== Danio rerio eef1a – Elongation factor 1-alpha ==

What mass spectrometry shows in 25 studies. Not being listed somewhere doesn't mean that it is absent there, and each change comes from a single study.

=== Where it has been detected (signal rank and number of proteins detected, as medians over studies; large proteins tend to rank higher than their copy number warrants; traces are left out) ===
  PAC2 cells | rank 4 of 6400 (1 study)
  retina | rank 6 of 1300 (1 study)
  liver | rank 12 of 3000 (2 studies, 6 to 18)
  larval trunk | rank 25 of 5700 (1 study)
  endothelial cells | rank 16 of 2000 (1 study)
  embryo | rank 24 of 3800 (3 studies, 14 to 38)
  testis | rank 22 of 1100 (1 study)
  atrium | rank 54 of 5300 (1 study)
  larva | rank 30 of 1100 (2 studies, 20 to 41)
  ventricle | rank 90 of 5000 (1 study)
  gastrointestinal tract | rank 55 of 1700 (1 study)
  brain | rank 45 of 800 (1 study)
  sperm | rank 140 of 4700 (1 study)
  eye | rank 90 of 1700 (2 studies, 83 to 98)
  heart | rank 87 of 1200 (1 study)
  gut | rank 120 of 480 (1 study)
  heart ventricle | rank 120 of 440 (1 study)
  heart atrium | rank 170 of 830 (1 study)
  telencephalon | rank 320 of 700 (1 study)
  medulla oblongata | rank 340 of 580 (1 study)
  tectum and habenula | rank 440 of 720 (1 study)

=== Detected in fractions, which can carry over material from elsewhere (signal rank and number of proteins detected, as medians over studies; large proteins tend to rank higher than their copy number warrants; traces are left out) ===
  lens, cortex | rank 55 of 1600 (1 study)
  lens, nucleus | rank 70 of 1500 (1 study)
  heart ventricle, decellularized extracellular matrix | rank 110 of 360 (1 study)
  brain, myelin | rank 130 of 480 (1 study)
  retina photoreceptors, outer segments | rank 190 of 1000 (1 study)
  skeletal muscle, mitochondria | rank 230 of 1100 (1 study)